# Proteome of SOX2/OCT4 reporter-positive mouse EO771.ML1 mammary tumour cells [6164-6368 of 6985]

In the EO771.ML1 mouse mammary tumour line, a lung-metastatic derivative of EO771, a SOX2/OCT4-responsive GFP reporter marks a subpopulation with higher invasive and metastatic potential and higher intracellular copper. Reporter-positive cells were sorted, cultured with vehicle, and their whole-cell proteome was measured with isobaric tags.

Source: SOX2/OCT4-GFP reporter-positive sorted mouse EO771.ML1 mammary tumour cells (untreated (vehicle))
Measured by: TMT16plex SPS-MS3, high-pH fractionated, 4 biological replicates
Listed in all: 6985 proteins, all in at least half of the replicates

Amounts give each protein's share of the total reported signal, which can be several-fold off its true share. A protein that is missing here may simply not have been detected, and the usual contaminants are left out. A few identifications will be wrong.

Rank	Symbol	Accession	Description	Amount (ppm)
6164	Lrch4	Q921G6	Leucine-rich repeat and calponin homology domain-containing protein 4	15
6165	Tbx15	O70306	T-box transcription factor TBX15	15
6166	Ap5z1	Q3U829	AP-5 complex subunit zeta-1	15
6167	1300018J18Rik	A4FUU9	1300018J18Rik protein	15
6168	Mmtag2	Q99LX5	Multiple myeloma tumor-associated protein 2 homolog	15
6169	Pef1	Q8BFY6	Peflin	15
6170	4933427D14Rik	A0A0R4J1C3	Predicted gene, 43951	15
6171	Stx16	Q0VGN4	Stx16 protein	15
6172	Rbm45	Q8BHN5	RNA-binding protein 45	15
6173	Cdc25c	P48967	M-phase inducer phosphatase 3	15
6174	Tbc1d17	Q3UDU6	Rab-GAP TBC domain-containing protein	15
6175	Znf511	Q6P0X2	Zinc finger protein 511	15
6176	Sco1	Q5SUC9	Protein SCO1 homolog, mitochondrial	15
6177	Samd1	D3YXK1	Sterile alpha motif domain-containing protein 1	15
6178	Lin37	E9Q0Q9	Protein lin-37 homolog	14
6179	Pcbd2	A0A0R4J1R7	Pterin-4-alpha-carbinolamine dehydratase 2	14
6180	Cars2	Q8BYM8	Probable cysteine--tRNA ligase, mitochondrial	14
6181	H2-DMb2	B7ZNR3	Histocompatibility 2, class II, locus Mb2	14
6182	Mzt2	Q9CQ25	Mitotic-spindle organizing protein 2	14
6183	Pnpla2	Q8BJ56	Patatin-like phospholipase domain-containing protein 2	14
6184	Numbl	O08919	Numb-like protein	14
6185	4930471M23Rik	A0A0G2JEG3	Solute carrier family 35 member F6	14
6186	Uba7	Q9DBK7	Ubiquitin-like modifier-activating enzyme 7	14
6187	Apc	B2RUG9	Adenomatosis polyposis coli	14
6188	Mrnip	Q9D1F5	MRN complex-interacting protein	14
6189	Olfm1	Q8R357	Noelin	14
6190	Mitd1	Q8VDV8	MIT domain-containing protein 1	14
6191	Galns	Q8CC47	N-acetylgalactosamine-6-sulfatase	14
6192	Mif4gd	Q3UBZ5	MIF4G domain-containing protein	14
6193	Kbtbd4	Q8R179	Kelch repeat and BTB domain-containing protein 4	14
6194	Med28	Q920D3	Mediator of RNA polymerase II transcription subunit 28	14
6195	Rnf181	Q9CY62	E3 ubiquitin-protein ligase RNF181	14
6196	Creb5	A0A0N4SV71	Cyclic AMP-responsive element-binding protein 5	14
6197	Timm17a	Q545U2	Mitochondrial import inner membrane translocase subunit TIM17	14
6198	Ptpmt1	Q3U926	TYR_PHOSPHATASE_2 domain-containing protein	14
6199	Lyst	G5E8Q0	Lysosomal trafficking regulator, isoform CRA_a	14
6200	Anapc10	Q8K2H6	Anaphase-promoting complex subunit 10	14
6201	Igsf8	G3UYZ1	Immunoglobulin superfamily member 8	14
6202	Mlf1ip	Q149H7	Myeloid leukemia factor 1 interacting protein	14
6203	Cyb561	Q8CE89	Cytochrome b561 domain-containing protein	14
6204	Traf3ip2	I7GPR1	TRAF3 interacting protein 2	14
6205	Pign	G3X9F1	GPI ethanolamine phosphate transferase 1	14
6206	1700066M21Rik	Q9D9H8	Mitochondrial protein C2orf69 homolog	14
6207	Agap2	Q3UHD9	Arf-GAP with GTPase, ANK repeat and PH domain-containing protein 2	14
6208	Derl1	Q3UGB8	Derlin	14
6209	Rad54l	P70270	DNA repair and recombination protein RAD54-like	14
6210	Dvl1	P51141	Segment polarity protein dishevelled homolog DVL-1	14
6211	Naglu	O88325	Alpha-N-acetylglucosaminidase	14
6212	Ankrd54	Q91WK7	Ankyrin repeat domain-containing protein 54	14
6213	Dnah17	Q69Z23	Dynein axonemal heavy chain 17	14
6214	Alg9	Q8VDI9	Alpha-1,2-mannosyltransferase ALG9	14
6215	Stx17	Q9D0I4	Syntaxin-17	14
6216	Znf260	Q62513	Zinc finger protein 260	14
6217	Vamp4	Q8BSN6	Vesicle-associated membrane protein 4	14
6218	Zfand2b	A0A087WPF5	AN1-type zinc finger protein 2B	14
6219	Map3k20	Q9ESL4	Mitogen-activated protein kinase kinase kinase 20	14
6220	Arpc1a	Q9R0Q6	Actin-related protein 2/3 complex subunit 1A	14
6221	Jag1	Q8C5M7	Uncharacterized protein	14
6222	Fv1	P70213	Friend virus susceptibility protein 1	14
6223	Sprtn	G3X912	DNA-dependent metalloprotease SPRTN	14
6224	Ppp6r2	Q6A018	MKIAA0685 protein	14
6225	Nubpl	Q9CWD8	Iron-sulfur cluster transfer protein NUBPL	14
6226	Gpr89	Q8BS95	Golgi pH regulator	14
6227	Nf2	P46662	Merlin	14
6228	Rexo1	Q8C343	Uncharacterized protein	14
6229	Tmem106a	Q8VC04	Transmembrane protein 106A	14
6230	AU019823	Q6NX79	Expressed sequence AU019823	14
6231	Ndufb9	Q9CQJ8	NADH dehydrogenase [ubiquinone] 1 beta subcomplex subunit 9	14
6232	Rp2	Q9EPK2	Protein XRP2	14
6233	Kptn	G3X8R1	KICSTOR complex protein kaptin	14
6234	Cox7a2l	Q3UDK5	Uncharacterized protein	14
6235	Pbx2	O35984	Pre-B-cell leukemia transcription factor 2	14
6236	Sap30l	Q5SQF8	Histone deacetylase complex subunit SAP30L	14
6237	Nubp2	Q9R061	Cytosolic Fe-S cluster assembly factor NUBP2	14
6238	Yif1b	Q9CX30	Protein YIF1B	14
6239	Thap11	Q9JJD0	THAP domain-containing protein 11	14
6240	Cdc20	Q9JJ66	Cell division cycle protein 20 homolog	14
6241	Ift122	Q6NWV3	Intraflagellar transport protein 122 homolog	13
6242	L3mbtl3	Q8BLB7	Lethal(3)malignant brain tumor-like protein 3	13
6243	Rhod	G3X9Y4	Ras homolog gene family, member D, isoform CRA_b	13
6244	Atp2b3	Q0VF55	Calcium-transporting ATPase	13
6245	Bltp1	A2AAE1	Bridge-like lipid transfer protein family member 1	13
6246	Sil1	A0A494B9B2	Nucleotide exchange factor SIL1	13
6247	Fbln2	Q3TGL4	Fibulin 2, isoform CRA_b	13
6248	Rpe	Q8VEE0	Ribulose-phosphate 3-epimerase	13
6249	Chpf	Q6IQX7	Chondroitin sulfate synthase 2	13
6250	Dennd1a	Q8K382	DENN domain-containing protein 1A	13
6251	Tagln3	Q8BT95	Calponin-homology (CH) domain-containing protein	13
6252	Ubald1	Q6P3B2	UBA-like domain-containing protein 1	13
6253	Zbp1	A2APF7	Z-DNA-binding protein 1	13
6254	AW209491	Q91WD4	UPF0415 protein C7orf25 homolog	13
6255	Tbc1d20	Q3TFW3	Rab-GAP TBC domain-containing protein	13
6256	Scarf2	A0A338P7B2	Scavenger receptor class F member 2	13
6257	Dlx1	Q64317	Homeobox protein DLX-1	13
6258	Mau2	Z4YNA3	MAU2 chromatid cohesion factor homolog	13
6259	Brwd1	Q921C3	Bromodomain and WD repeat-containing protein 1	13
6260	Snx7	F8WI30	Sorting nexin-7	13
6261	Anapc16	S4R2B6	Anaphase-promoting complex subunit 16	13
6262	Tab2	Q99K90	TGF-beta-activated kinase 1 and MAP3K7-binding protein 2	13
6263	Snx13	E9QNG6	Sorting nexin-13	13
6264	Pex6	Q99LC9	Peroxisomal ATPase PEX6	13
6265	Decr2	A0A494BAS6	Peroxisomal 2,4-dienoyl-CoA reductase	13
6266	Pts	Q9R1Z7	6-pyruvoyl tetrahydrobiopterin synthase	13
6267	Ltbp3	Q6KAT1	MFLJ00070 protein	13
6268	Arfip2	Q8K221	Arfaptin-2	13
6269	Enpp1	P06802	Ectonucleotide pyrophosphatase/phosphodiesterase family member 1	13
6270	Phlpp1	Q8CHE4	PH domain leucine-rich repeat-containing protein phosphatase 1	13
6271	Wrap53	Q8VC51	Telomerase Cajal body protein 1	13
6272	Elf1	A0A2I3BPX9	ETS-related transcription factor Elf-1	13
6273	Traf6	P70196	TNF receptor-associated factor 6	13
6274	Lcp1	Q3U9M7	Uncharacterized protein	13
6275	Shb	Q6PD21	SH2 domain-containing adapter protein B	13
6276	BC068281	A0A1Y7VJP4	WD repeat and coiled-coil-containing protein	13
6277	Rab7l1	E9QLQ7	Ras-related protein Rab-7L1	13
6278	Ubn1	Q4G0F8	Ubinuclein-1	13
6279	Tbc1d23	A0A2I3BRD1	TBC1 domain family member 23	13
6280	Ube2e3	P52483	Ubiquitin-conjugating enzyme E2 E3	13
6281	Rbm18	Q9CR83	Probable RNA-binding protein 18	13
6282	Dusp7	Q91Z46	Dual specificity protein phosphatase 7	13
6283	Ssh2	Q5SW75	Protein phosphatase Slingshot homolog 2	13
6284	Lgmn	A2RTI3	Legumain	13
6285	Sec61b	Q9CQS8	Protein transport protein Sec61 subunit beta	13
6286	Bmpr1a	P36895	Bone morphogenetic protein receptor type-1A	13
6287	Hyls1	Q9CXX0	Centriolar and ciliogenesis-associated protein HYLS1	13
6288	Tfcp2	A0A2R8VKI7	Alpha-globin transcription factor CP2	13
6289	Smim7	Q5RKS2	Small integral membrane protein 7	13
6290	Ttn	E9Q8K5	Titin	13
6291	4933434E20Rik	Q3UCR6	NICE-3	13
6292	Atp5sl	Q8CA44	Distal membrane-arm assembly complex protein 2	13
6293	March5	A2RTC8	MCG13921, isoform CRA_b	13
6294	Tbpl1	P62340	TATA box-binding protein-like 1	13
6295	Lrrc14	Q8VC16	Leucine-rich repeat-containing protein 14	13
6296	Clk1	P22518	Dual specificity protein kinase CLK1	13
6297	Polr2m	A0A3B2WBC6	DNA-directed RNA polymerase II subunit GRINL1A	13
6298	Ift27	A0A2R8VHI2	Intraflagellar transport protein 27 homolog	13
6299	Snip1	Q8BIZ6	Smad nuclear-interacting protein 1	13
6300	Dcaf11	Q3UD98	WD_REPEATS_REGION domain-containing protein	13
6301	Acot8	Q3U965	Acyl-CoA thioesterase 8, isoform CRA_c	13
6302	Septin4	P28661	Septin-4	13
6303	B230219D22Rik	Q80X32	UPF0461 protein C5orf24 homolog	13
6304	Nopchap1	Q9CX66	NOP protein chaperone 1	13
6305	2310009B15Rik	D3Z1T2	RIKEN cDNA 2310009B15 gene	13
6306	Rhox4c	Q2MDG1	Reproductive homeobox 4C	13
6307	Dph3	Q8K0W9	Diphthamide biosynthesis protein 3	13
6308	Katnbl1	Q9CWJ3	KATNB1-like protein 1	13
6309	Tubb2b	Q9CWF2	Tubulin beta-2B chain	13
6310	Dnajb9	Q9QYI6	DnaJ homolog subfamily B member 9	13
6311	Ctnna2	E0CXB9	Catenin alpha-2	13
6312	Romo1	P60603	Reactive oxygen species modulator 1	13
6313	Cebpg	P53568	CCAAT/enhancer-binding protein gamma	13
6314	Gsdme	E9Q5V3	Gasdermin-E	13
6315	Gm6756	Q8C5X4	2-Hacid_dh_C domain-containing protein	13
6316	Slc25a17	O70579	Peroxisomal membrane protein PMP34	13
6317	Pea15	Q62048	Astrocytic phosphoprotein PEA-15	12
6318	Ormdl2	Q9CQZ0	ORM1-like protein 2	12
6319	Gtpbp3	E9PWV7	tRNA modification GTPase GTPBP3, mitochondrial	12
6320	Atp5j2	F8WHP8	ATP synthase, H+-transporting, mitochondrial F0 complex, subunit F2	12
6321	Firrm	Q3TQQ9	FIGNL1-interacting regulator of recombination and mitosis	12
6322	C6EQG6	C6EQG6	ASL1/Ifi205 fusion protein	12
6323	Atf2	P16951	Cyclic AMP-dependent transcription factor ATF-2	12
6324	Epm2aip1	Q8VEH5	EPM2A-interacting protein 1	12
6325	Tubgcp5	Q8BKN5	Gamma-tubulin complex component 5	12
6326	Tmem147	Q9CQG6	BOS complex subunit TMEM147	12
6327	Epn1	Q80VP1	Epsin-1	12
6328	Btd	A0A0R4J131	Biotinidase	12
6329	Slc6a8	E9Q151	Transporter	12
6330	Gm50478	A0A494BB10	Asnsd1 upstream reading frame	12
6331	Sdr39u1	Q5M8N4	Epimerase family protein SDR39U1	12
6332	Tcf4	A0A0J9YVG2	Transcription factor 4	12
6333	Acaa1b	Q3TUU3	Uncharacterized protein	12
6334	Sppl3	Q5RJH9	Signal peptide peptidase 3	12
6335	Chchd1	Q8CEX1	CHCH domain-containing protein	12
6336	Zfp865	Q1LZJ0	6430526N21Rik protein	12
6337	Mospd3	Q05DT5	Mospd3 protein	12
6338	Tpgs1	B2RRP1	Gene trap ROSA b-geo 22	12
6339	Trex1	Q91XB0	Three-prime repair exonuclease 1	12
6340	Tgtp2	Q3T9E4	T-cell-specific guanine nucleotide triphosphate-binding protein 2	12
6341	Hmgcr	Q01237	3-hydroxy-3-methylglutaryl-coenzyme A reductase	12
6342	Josd2	D3YTZ7	Josephin-2	12
6343	Cenpk	A0A286YE26	Centromere protein K	12
6344	Fam126a	A0A0G2JH12	Hyccin	12
6345	Chst14	Q80V53	Carbohydrate sulfotransferase 14	12
6346	Mboat7	Q8CHK3	Membrane-bound acylglycerophosphatidylinositol O-acyltransferase MBOAT7	12
6347	Mfsd1	Q9DC37	Lysosomal dipeptide transporter MFSD1	12
6348	Mettl9	Q9EPL4	Protein-L-histidine N-pros-methyltransferase	12
6349	Phf20l1	A0A2R8VHV1	PHD finger protein 20-like protein 1	12
6350	Tmem67	E9QNI1	Meckelin	12
6351	Gprc5a	Q8BHL4	Retinoic acid-induced protein 3	12
6352	Acy3	Q91XE4	N-acyl-aromatic-L-amino acid amidohydrolase (carboxylate-forming)	12
6353	Gm14410	A2ARW1	Predicted gene 14410	12
6354	Prkx	Q3UDT1	Uncharacterized protein	12
6355	Fbxo28	Q8BIG4	F-box only protein 28	12
6356	Arhgap11a	Q80Y19	Rho GTPase-activating protein 11A	12
6357	Cenpb	P27790	Major centromere autoantigen B	12
6358	Fbxo9	Q8BK06	F-box only protein 9	12
6359	Ankrd49	Q8VE42	Ankyrin repeat domain-containing protein 49	12
6360	Trim34a	Q99PP6	E3 ubiquitin-protein ligase TRIM34A	12
6361	Crip2	Q9DCT8	Cysteine-rich protein 2	12
6362	Thap4	Q6P3Z3	Peroxynitrite isomerase THAP4	12
6363	Znf428	Q8C1M2	Zinc finger protein 428	12
6364	Snrpf	P62307	Small nuclear ribonucleoprotein F	12
6365	Foxj3	Q8BUR3	Forkhead box protein J3	12
6366	Khnyn	A0A2I3BPI4	Protein KHNYN	12
6367	Tent2	Q91YI6	Poly(A) RNA polymerase GLD2	12
6368	Cerk	Q8K4Q7	Ceramide kinase	12